**RWDD4 (RWD domain-containing protein 4) in Homo sapiens [Q6NW29]**

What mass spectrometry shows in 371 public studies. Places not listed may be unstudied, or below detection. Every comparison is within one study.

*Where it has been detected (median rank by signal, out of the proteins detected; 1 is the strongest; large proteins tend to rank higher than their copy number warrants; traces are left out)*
  telencephalic organoids; no. 830 of 5900 (1 study)
  IMR-90 cells; no. 1100 of 7500 (1 study)
  HCT-15 cells; no. 1000 of 5900 (2 studies, 850 to 1300)
  N/TERT keratinocytes; no. 980 of 4700 (1 study)
  Ewing sarcoma cells; no. 1700 of 7300 (1 study)
  jejunal enteroids; no. 1700 of 6700 (1 study)
  lymphoma cell lines; no. 2200 of 9100 (1 study)
  articular chondrocytes; no. 2100 of 7200 (1 study)
  BT-474 cells; no. 1900 of 6100 (3 studies, 1100 to 2100)
  skin organoid epidermis; no. 2500 of 7100 (1 study)
  H1299 cells; no. 2600 of 7300 (3 studies, 1500 to 3900)
  skin fibroblasts; no. 2200 of 5000 (4 studies, 1200 to 2600)
  microglia; no. 2600 of 7200 (1 study)
  skin; no. 2300 of 5200 (1 study)
  intestine; no. 1600 of 2600 (1 study)
  22Rv1 cells; no. 2300 of 5400 (4 studies, 1800 to 3100)
  iPSC-derived dopaminergic neurons; no. 3000 of 8800 (1 study)
  melanoma cells; no. 2500 of 6100 (2 studies, 1600 to 3300)
  keratinocytes; no. 2000 of 3700 (2 studies, 1900 to 2000)
  Flp-In 293 cells; no. 2900 of 7700 (1 study)
  induced neurons; no. 2900 of 7600 (3 studies, 2700 to 6700)
  neurons; no. 2500 of 5800 (1 study)
  stem cell-derived islets; no. 2300 of 4700 (1 study)
  skeletal muscle; no. 2300 of 4400 (2 studies, 2000 to 2500)
  HEK293 Flp-In cells; no. 3200 of 8400 (1 study)
  MFM223 and MDA-MB-231 cells; no. 2900 of 6900 (1 study)
  HT-1080 cells; no. 2800 of 6600 (4 studies, 2300 to 4700)
  trophectoderm-like cells; no. 3200 of 8600 (1 study)
  double-positive cells; no. 2700 of 5800 (1 study)
  SK-OV-3 cells; no. 2000 of 3300 (2 studies, 1200 to 2800)
  Jurkat cells; no. 3000 of 7100 (10 studies, middle half 2300 to 3200)
  imBMEP-A cells; no. 2100 of 3500 (1 study)
  HAP1 cells; no. 2900 of 7100 (9 studies, middle half 2500 to 4000)
  mobilized peripheral blood CD34+ cells; no. 3200 of 8300 (1 study)
  BeWo b30 cells; no. 2300 of 4000 (1 study)
  leukemic stem/progenitor cells; no. 3100 of 7800 (1 study)
  MEG-01 cells; no. 3100 of 7300 (2 studies, 2600 to 3500)
  PC-3 cells; no. 3100 of 7200 (6 studies, 2400 to 4700)
  LNCaP cells; no. 3000 of 6600 (3 studies, 2900 to 3800)
  cholangiocytes; no. 3200 of 7500 (1 study)
  DLD-1 cells; no. 3500 of 8900 (3 studies, 2900 to 3800)
  H460 cells; no. 3000 of 6500 (1 study)
  HEK293T cells; no. 3000 of 6400 (17 studies, middle half 2400 to 3400)
  neural progenitor cells; no. 3100 of 6500 (2 studies, 2200 to 3900)
  AMO-1 cells; no. 2800 of 5300 (1 study)
  T cells; no. 2700 of 4900 (2 studies, 2000 to 3300)
  MM.1S cells; no. 3200 of 6800 (5 studies, 2400 to 4000)
  aortic endothelial cells; no. 3500 of 8600 (1 study)
  LPS141 cells; no. 3100 of 6600 (1 study)
  aortic smooth muscle cells; no. 2800 of 5300 (1 study)
  exocrine pancreas; no. 2900 of 5800 (2 studies, 2300 to 3500)
  1321N1 cells; no. 4000 of 11000 (1 study)
  K562 cells; no. 3200 of 6600 (14 studies, middle half 2400 to 3900)
  NIH:OVCAR-3 cells; no. 2800 of 4900 (1 study)
  fibroblasts; no. 2700 of 4700 (3 studies, 2600 to 4000)
  GP2d cells; no. 3100 of 6200 (1 study)
  myocardium; no. 3100 of 6000 (1 study)
  hematopoietic stem cells; no. 2400 of 3500 (1 study)
  BT-549 cells; no. 3100 of 5900 (2 studies, 1700 to 4400)
  brain endothelial cells; no. 3700 of 8500 (1 study)
  HEL cells; no. 3000 of 5500 (1 study)
  neural stem cells; no. 3700 of 8400 (2 studies, 3500 to 4000)
  HepG2 cells; no. 3600 of 8000 (8 studies, middle half 3100 to 4400)
  T-ALL cells; no. 3500 of 7500 (1 study)
  SaOS-2 cells; no. 3400 of 7000 (1 study)
  pericytes (Homo sapiens with Severe acute respiratory syndrome coronavirus 2); no. 3300 of 6500 (1 study)
  T24 cells; no. 3600 of 7700 (2 studies, 3000 to 4300)
  brain microvascular endothelial cells; no. 3300 of 6300 (2 studies)
  THP-1 macrophages; no. 3100 of 5500 (3 studies, 2200 to 4700)
  SK-MEL-147 cells; no. 3700 of 8000 (1 study)
  SW1463 cells; no. 3900 of 8600 (1 study)
  prostate cancer cells; no. 4100 of 9600 (1 study)
  lung endothelial cells; no. 3800 of 8500 (1 study)
  Panc-1 cells; no. 3700 of 7800 (3 studies, 3000 to 4200)
  A375 cells; no. 3500 of 6800 (7 studies, 2200 to 4400)
  glioblastoma; no. 3800 of 8300 (2 studies, 3700 to 4000)
  THP-1 cells; no. 3000 of 5200 (2 studies, 2000 to 4100)
  IGROV1 cells; no. 3000 of 5200 (1 study)
  kidney endothelial cells; no. 3900 of 8500 (1 study)
  endothelial colony forming cells; no. 3800 of 8300 (1 study)
  gingival fibroblasts (Homo sapiens with Human alphaherpesvirus 1); no. 3000 of 5200 (1 study)
  hTERT RPE-1 cells; no. 3700 of 7800 (2 studies, 3100 to 4400)
  HFFF-TERT fibroblasts (Homo sapiens with human cytomegalovirus); no. 3200 of 5800 (1 study)
  A2780 cells; no. 3600 of 7300 (3 studies, 2700 to 3700)
  SK-MEL-2 cells; no. 3400 of 6600 (1 study)
  AC16 cells; no. 3400 of 6500 (2 studies, 3300 to 3600)
  Ramos cells; no. 3500 of 6600 (3 studies, 3000 to 3800)
  SUM159PT cells; no. 3200 of 5500 (3 studies, 2000 to 4300)
  colorectal adenoma; no. 3100 of 5200 (2 studies)
  SK-MEL-28 cells; no. 4500 of 11000 (1 study)
  MDA-MB-231 cells; no. 3500 of 6500 (12 studies, middle half 2700 to 4100)
  A549 cells (Homo sapiens with Influenza A virus); no. 4100 of 8800 (2 studies, 3300 to 4800)
  SW480 cells; no. 3800 of 7900 (5 studies, 2900 to 5500)
  HEK293 cells; no. 3700 of 7200 (22 studies, middle half 3200 to 4700)
  KM12SM cells; no. 3500 of 6700 (1 study)
  colon cancer cells; no. 3400 of 6100 (1 study)
  iPSC-derived cardiomyocytes; no. 3500 of 6400 (4 studies, 2400 to 4900)
  iPSC-derived midbrain progenitor cells; no. 3500 of 6700 (1 study)
  H441 cells; no. 3800 of 7700 (2 studies, 3200 to 4500)
  HL-60 cells; no. 3300 of 5600 (2 studies, 2600 to 4000)
  pericytes (Homo sapiens with Human immunodeficiency virus 1 with Severe acute respiratory syndrome coronavirus 2); no. 3500 of 6500 (1 study)
  cancer-associated fibroblasts; no. 3600 of 6700 (2 studies, 2800 to 4400)
  osteoblasts; no. 3700 of 7100 (1 study)
  liver endothelial cells; no. 4100 of 8400 (1 study)
  left ventricle; no. 3300 of 5800 (2 studies, 2200 to 4500)
  MAST109 cells; no. 4100 of 8700 (1 study)
  bone marrow mesenchymal stem cells; no. 3700 of 7100 (1 study)
  HPNE cells; no. 3100 of 4900 (1 study)
  U-87 MG cells; no. 4000 of 7900 (2 studies, 3900 to 4000)
  OVSAHO cells; no. 3100 of 5000 (1 study)
  NCI-H660 cells; no. 4300 of 9500 (1 study)
  cardiac endothelial cells; no. 4100 of 8400 (1 study)
  NCI-H1975 cells; no. 4000 of 7900 (1 study)
  KURAMOCHI cells; no. 3200 of 5100 (1 study)
  JHOC-5 cells; no. 3700 of 6900 (2 studies, 3000 to 4400)
  blood outgrowth endothelial cells; no. 4100 of 8300 (1 study)
  SK-N-BE(2)-C cells; no. 3100 of 4700 (1 study)
  colon goblet cells; no. 3700 of 6800 (1 study)
  143B cells; no. 3000 of 4500 (1 study)
  bone marrow mesenchymal stromal cells; no. 3500 of 5800 (1 study)
  ovarian clear cell carcinoma cells; no. 3500 of 6100 (1 study)
  foreskin fibroblasts; no. 3100 of 4800 (1 study)
  HT-29 cells; no. 4200 of 8300 (4 studies, 3900 to 4500)
  293T cells (Homo sapiens with Severe acute respiratory syndrome coronavirus 2); no. 4000 of 7600 (1 study)
  CaOV3 cells; no. 3300 of 5000 (1 study)
  jejunal enterocytes; no. 3600 of 6200 (1 study)
  AML cells; no. 3500 of 5700 (3 studies, 3300 to 3900)
  OVCAR-8 cells; no. 3600 of 6000 (1 study)
  A549 cells; no. 4000 of 7400 (12 studies, middle half 3400 to 4600)
  MCF10A cells; no. 4000 of 7400 (3 studies, 3400 to 4900)
  osteosarcoma cells; no. 3900 of 7100 (1 study)
  jejunal mucosa; no. 3700 of 6400 (1 study)
  293T cells; no. 4100 of 7600 (1 study)
  MOLT-4 cells; no. 3600 of 6100 (1 study)
  medulloblastoma tumor; no. 4200 of 8300 (1 study)
  EBC-1 cells; no. 3900 of 7100 (1 study)
  Merkel cell carcinoma xenograft tumor (Homo sapiens with Mus musculus); no. 4800 of 11000 (1 study)
  iPSC-derived neurons; no. 4100 of 7600 (2 studies, 3400 to 4800)
  giant cell tumor of bone cells; no. 3900 of 7000 (1 study)
  U1 cells (Homo sapiens with Human immunodeficiency virus 1); no. 3800 of 6400 (1 study)
  MelJuSo cells; no. 3800 of 6700 (1 study)
  Mast97 cells; no. 4400 of 8700 (1 study)
  U937 cells; no. 3900 of 6800 (2 studies, 3600 to 4200)
  pluripotent stem cells; no. 3600 of 5600 (1 study)
  HUVEC; no. 4100 of 7500 (4 studies, 3500 to 4400)
  T-REx-293 cells; no. 4000 of 7100 (2 studies, 3400 to 4600)
  K029A cells; no. 3800 of 6300 (1 study)
  monocyte-derived macrophages; no. 3600 of 5800 (3 studies, 2300 to 3900)
  MV4-11 cells; no. 4100 of 7400 (3 studies, 2300 to 4700)
  umbilical vein endothelial cells; no. 3800 of 6200 (2 studies, 3100 to 4400)
  BLM cells; no. 4200 of 7700 (1 study)
  MCF7 cells; no. 4100 of 7200 (11 studies, middle half 3600 to 5200)
  induced pluripotent stem cells; no. 4300 of 7800 (8 studies, middle half 3000 to 4600)
  dermal fibroblasts; no. 3700 of 5800 (5 studies, 1800 to 4800)
  CD8+ CAR-T cells; no. 3900 of 6400 (1 study)
  BE(2)-C cells; no. 4200 of 7400 (1 study)
  low-grade serous ovarian carcinoma cell lines; no. 3600 of 5500 (1 study)
  SW620 cells; no. 4000 of 6700 (2 studies, 3700 to 4200)
  UM-UC-3 cells; no. 3500 of 5200 (1 study)
  NCI-H292 cells; no. 3800 of 6000 (1 study)
  cerebral organoids; no. 4100 of 7200 (2 studies, 3800 to 4500)
  breast tumor; no. 4000 of 6700 (1 study)
  GSC456 glioblastoma stem cells; no. 4100 of 7000 (1 study)
  LS174T cells; no. 3800 of 6000 (1 study)
  tumor pericytes; no. 3700 of 5600 (1 study)
  HUVEC-CS cells; no. 3800 of 5900 (1 study)
  LM2 cells; no. 4300 of 7400 (1 study)
  HMy2.C1R cells; no. 4400 of 7700 (1 study)
  exocrine pancreas parenchyma; no. 3800 of 5900 (1 study)
  RKO cells; no. 4200 of 7000 (5 studies, 1600 to 5000)
  T47D cells; no. 3800 of 5900 (3 studies, 1900 to 4200)
  OECM-1 cells; no. 4100 of 6700 (1 study)
  MIA PaCa-2 cells; no. 4200 of 6900 (4 studies, 3500 to 4800)
  U2OS cells; no. 4400 of 7500 (4 studies, 3000 to 5000)
  MRC-5 cells; no. 3900 of 5900 (1 study)
  SH-SY5Y cells; no. 4500 of 8000 (10 studies, middle half 3200 to 4900)
  iPSC-derived retinal pigment epithelium; no. 4400 of 7600 (1 study)
  patient-derived tumoroids; no. 4100 of 6600 (1 study)
  pancreas; no. 4000 of 6200 (3 studies, 1500 to 4100)
  EOL-1 cells; no. 3900 of 5900 (1 study)
  medulloblastoma; no. 4500 of 7700 (2 studies, 4200 to 4800)
  MRC-5 cells (Homo sapiens with Simian adenovirus Y25 with Severe acute respiratory syndrome coronavirus 2); no. 4000 of 5900 (1 study)
  NALM-6 cells; no. 4700 of 8100 (1 study)
  KCNR cells; no. 4900 of 8700 (1 study)
  iPSC-derived endothelial cells; no. 4300 of 6700 (1 study)
  BJ-5ta cells; no. 4200 of 6400 (1 study)
  colon organoids; no. 4500 of 7500 (1 study)
  colorectal tumor; no. 5300 of 10000 (1 study)
  hESC-derived organoids; no. 4500 of 7200 (1 study)
  EGI-1 cells; no. 4000 of 5800 (1 study)
  KM12C cells; no. 4400 of 6800 (1 study)
  SK-N-BE(2) cells; no. 4600 of 7600 (1 study)
  DAOY cells; no. 4500 of 7000 (1 study)
  synovial fibroblasts; no. 4200 of 6000 (1 study)
  pericytes; no. 4400 of 6500 (1 study)
  glioma stem cells; no. 5000 of 8500 (2 studies, 4800 to 5200)
  HCT116 cells; no. 4400 of 6700 (11 studies, middle half 3600 to 4700)
  colorectal cancer organoids; no. 4300 of 6200 (1 study)
  GAMG cells; no. 4700 of 7400 (1 study)
  Huh7 cells; no. 5400 of 9800 (3 studies, 3000 to 5600)
  MD55A3 cells; no. 4800 of 7700 (1 study)
  iPSC-derived astrocytes; no. 4600 of 6900 (2 studies)
  A431 cells; no. 5000 of 7900 (1 study)
  NCI-H1568 cells; no. 4700 of 7200 (1 study)
  pancreatic islets; no. 4700 of 6900 (1 study)
  ovarian tumor; no. 5300 of 8900 (1 study)
  EA.hy926 cells; no. 5000 of 7900 (2 studies, 4000 to 6000)
  OV81.2 cells; no. 4800 of 7200 (1 study)
  KM12 cells; no. 4700 of 6700 (1 study)
  HaCaT cells; no. 5500 of 9000 (2 studies, 5100 to 5800)
  pancreatic neuroendocrine neoplasm; no. 4800 of 7000 (1 study)
  LP-1 cells; no. 5200 of 8100 (1 study)
  ARPE-19 cells; no. 5300 of 8300 (1 study)
  THP-1 macrophages (Homo sapiens with Vaccinia virus); no. 5000 of 7200 (1 study)
  OPM-2 cells; no. 5300 of 8100 (1 study)
  PSN1 cells; no. 5600 of 8900 (1 study)
  retinal pigment epithelium; no. 5000 of 7100 (1 study)
  LS1034 cells; no. 5300 of 7900 (1 study)
  MDA-MB-468 cells; no. 5600 of 8800 (2 studies, 4300 to 6800)
  embryoid bodies; no. 5900 of 9500 (1 study)
  mammary xenograft tumor (Homo sapiens with Mus musculus); no. 5500 of 8100 (1 study)
  iPSC-derived neuronal cells; no. 5300 of 7600 (1 study)
  RC-K8 cells; no. 5400 of 7800 (1 study)
  lung; no. 6000 of 9800 (2 studies, 5800 to 6300)
  NCI-H2030 cells; no. 5400 of 7900 (1 study)
  D283 Med cells; no. 6400 of 9600 (1 study)
  kidney tubular epithelial cells; no. 6300 of 9200 (1 study)
  SNU-C5 cells (Homo sapiens with Escherichia coli); no. 6400 of 9100 (1 study)
  LS180 cells; no. 7000 of 11000 (1 study)

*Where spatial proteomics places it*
  cytosol; NCI-H2009 cells, SGBS adipocytes, SGBS preadipocytes

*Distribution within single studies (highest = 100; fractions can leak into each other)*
  haematopoietic and lymphoid cancer cell lines 100, autonomic ganglia cancer cell lines 59, skin cancer cell lines 45, prostate cancer cell lines 43, down to pleura cancer cell lines 22
  HCC1569 cells 100, HCC1937 cells 88, BT-549 cells 75, SK-BR-3 cells 73, down to MCF7 cells 52
  HCC38 cells 100, CAL-51 cells 71, MDA-MB-157 cells 70, HCC1419 cells 68, down to HCC1143 cells 56
  SK-N-AS cells 100, Jurkat cells 78, HEK293T cells 64, CAL-33 cells 36
  HLE cells 100, HLF cells 97, PH5CH hepatocytes 55, HuH-1 cells 46, down to SNU-387 cells 22
  K562 cells 100, Jurkat cells 100, SK-MEL-147 cells 74, LPS141 cells 67, down to NCI-H2030 cells 27
  HLE cells 100, HLF cells 97, PH5CH cells 54, PH5CH-LTm cells 52, down to SNU-387 cells 21

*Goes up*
  human Calu-3 cells; SARS-CoV-2 infection (24 h) vs mock: 1.6× (n=3)
  patient-derived GNS166 glioma stem cells cultured as adherent neural stem cell cultures; 5 µM FRB44 vs untreated: 1.7× (n=4)
  proliferative early-passage human IMR90 lung fibroblasts; Inflachromene (5 days) vs untreated: 1.6× (n=3)
  human NGN3-inducible iPSC-derived neurons (NGN3m line) differentiated in culture; day 3 vs day 0 of doxycycline-induced NGN3 differentiation: quantified only in Day 3 (n=3)
  human K029A melanoma cells; chronic BRAF-inhibitor resistant vs parental, both DMSO-treated: 1.3× (n=3)
  human K562 chronic myeloid leukemia cells and their imatinib-resistant derivative ImR; imatinib-resistant ImR vs parental K562, both drug-free: 2.6× (n=4)
  WHO grade I meningioma tumour tissue from patients; formalin-fixed paraffin-embedded vs fresh frozen preservation: 2.3× (n=8)
  human SK-N-BE2 neuroblastoma cells expressing Cas9; MPP8 knockout vs non-targeting control: quantified only in MPP8 knockout (n=3)

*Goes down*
  brain organoids derived from human induced pluripotent stem cells; prototypic OROV BeAn infection vs mock: 1.8× (n=3)
  human EW-22 Ewing sarcoma cells with doxycycline-inducible EWSR1-FLI1 shRNA; doxycycline-induced EWSR1-FLI1 knockdown vs untreated: 1.6× (n=3)
  human HEK293T cells; chronic heat stress 39 °C for 4 days vs 37 °C, wild type: 1.7× (n=3)
  human HEK293T cells; chronic heat stress 39 °C for 4 days vs 37 °C, Hsp90α knockout: 1.7× (n=3)
  human HEK293T cells; chronic heat stress 39 °C for 4 days vs 37 °C, Hsp90β knockout: 1.6× (n=3)
  human HFFF-TERT fibroblasts; MG132 (from 2 h after infection) vs no MG132, in vaccinia virus infection at 12 h: 1.4× (n=3)
  human imBMEP-A immortalized bone marrow erythroid progenitor cells; day 7 vs day 0 of differentiation: 2.9× (n=8)
  human induced pluripotent stem cells differentiated into keratinocytes in culture; day 17 of differentiation vs day 0: 1.6× (n=5)
  human NGN3-inducible iPSC-derived neurons (NGN3m line) differentiated in culture; day 5 vs day 3 of doxycycline-induced NGN3 differentiation: 2× (n=3)
  human Ff-I01 iPSCs differentiated into hepatocyte-like cells in 2D culture; day 4 of differentiation vs day 0 iPSCs: 1.6× (n=2)
  human Ff-I01 iPSCs differentiated into hepatocyte-like cells in 2D culture; day 7 of differentiation vs day 0 iPSCs: 2.9× (n=3)
  human Ff-I01 iPSCs differentiated into hepatocyte-like cells in 2D culture; day 9 of differentiation vs day 0 iPSCs: 2.2× (n=3)
  human Ff-I01 iPSCs differentiated into hepatocyte-like cells in 2D culture; day 11 of differentiation vs day 0 iPSCs: 2.5× (n=3); this study has 3 more such comparisons
  human jejunal enteroids derived from adult stem cells; apical-out suspension culture vs Matrigel culture, both in differentiation medium for 6 days: 1.7× (n=4)
  human LNCaP prostate cancer cells vs human RWPE-1 benign prostate epithelial cells; LNCaP prostate cancer cells vs benign RWPE-1 cells, both in MEM: 1.9× (n=3)
  human LUHMES cells differentiated towards neurons in culture; day 15 of differentiation vs day 0, wild type: 1.7× (n=3)
  cytosolic fraction of human MB135 myoblasts with inducible PABPN1 Ala16; doxycycline-induced expanded PABPN1 (Ala16) vs vehicle: 2.2× (n=3)
  human MCF7 breast cancer cells; long-term estrogen-deprived (LTED) vs parental, both serum-starved and unstimulated: 2.3× (n=3)
  human MCF7 breast cancer cells; long-term estrogen-deprived (LTED) cells in their own estrogen-free medium vs parental cells in normal medium: 2.1× (n=3)
  human MCF7 breast cancer cells; long-term estrogen deprivation vs parental regular medium: 3.4× (n=3)
  human MDA-MB-231 triple-negative breast cancer cells; radioresistant vs parental (radiosensitive): 1.7× (n=3)
  human MiaPaCa-2 pancreatic cancer cells; WEHI-092 (10 µM, 24 h) vs DMSO: 1.5× (n=5)
  human NCI-H1944 lung adenocarcinoma cells; IFN-γ (48 h) vs no IFN-γ, both with negative control siRNA: 1.5× (n=3)
  human RD-ES Ewing sarcoma cells with doxycycline-inducible EWSR1-FLI1 shRNA; doxycycline-induced EWSR1-FLI1 knockdown vs untreated: 1.7× (n=3)
  human ReNcell neural stem cells differentiated into neurons; day 3 vs day 0 of neuronal induction, 2D culture: 1.3× (n=2)
  human ReNcell neural stem cells differentiated into neurons; day 8 vs day 0 of neuronal induction, 2D culture: 1.7× (n=2)
  human SH-SY5Y neuroblastoma cells; differentiated vs undifferentiated, wild type: 2× (n=3)
  human SH-SY5Y neuroblastoma cells; retinoic acid in 10% FBS for 6 days vs undifferentiated: 2.2× (n=3)
  human SH-SY5Y neuroblastoma cells; retinoic acid then retinoic acid plus TPA in 10% FBS for 6 days vs undifferentiated: 1.8× (n=3)
  human SH-SY5Y neuroblastoma cells; retinoic acid in 3% FBS for 6 days vs undifferentiated: 1.6× (n=3)
  human SH-SY5Y neuroblastoma cells; retinoic acid then retinoic acid plus TPA in 3% FBS for 6 days vs undifferentiated: 1.6× (n=3)
  human SUM159 breast cancer cells; MZ1-resistant vs parental: 1.7× (n=4)
  PMA-differentiated human THP-1 macrophages; MVA infection (12 h) vs mock-infected (12 h): 1.3× (n=2)
  human U1 promonocytic cells latently infected with HIV-1; DON vs untreated: 1.3× (n=3)
  human U1 promonocytic cells latently infected with HIV-1; DON plus prostratin vs untreated: 1.4× (n=3)
  human U937 promonocytic cells; DON plus prostratin vs untreated: 1.4× (n=3)

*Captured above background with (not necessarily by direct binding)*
  pull-downs with recombinant AMP-Rlig1 from lysates of human HEK293 Rlig1-knockout cells vs pull-downs with beads alone from lysates of human HEK293 Rlig1-knockout cells; AMP-Rlig1 pull-down vs bead control, menadione-treated cells: quantified only in AMP-Rlig1 (n=3)
  pull-downs with recombinant K57A-Rlig1 from lysates of human HEK293 Rlig1-knockout cells vs pull-downs with beads alone from lysates of human HEK293 Rlig1-knockout cells; K57A-Rlig1 pull-down vs bead control, menadione-treated cells: quantified only in K57A-Rlig1 (n=3)

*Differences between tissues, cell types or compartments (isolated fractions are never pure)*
  Homo sapiens CD4+ T cells; membrane/organelle fraction vs cytosol, resting cells: 1.8× lower (n=3)
  Homo sapiens; HCT116 vs HCT15 cells, both with BSA vehicle: 1.6× lower (n=6)
  Homo sapiens HEK293F cells; nuclear fraction vs cytoplasmic fraction: quantified only in cytoplasm input (n=4)
  human HEK293T cells expressing cleavable epitope-tagged SEC61b; microsomes vs cell lysate: 1.8× lower (n=3)
  Homo sapiens; HLE cells vs PH5CH hepatocytes: 1.8× higher (n=3)
  human neural stem cells; nucleus vs whole cell input: 1.9× lower (n=4)
  human neural stem cells; nucleus vs cytosol: 1.9× lower (n=4)
  Homo sapiens; islets vs exocrine tissue, non-pregnant: 1.5× lower (n=6)

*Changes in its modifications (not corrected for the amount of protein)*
  S28 phosphorylation (Q6NW29): human MM.1S multiple myeloma cells; 18 nM carfilzomib (24 h) vs DMSO: 12× higher (n=3)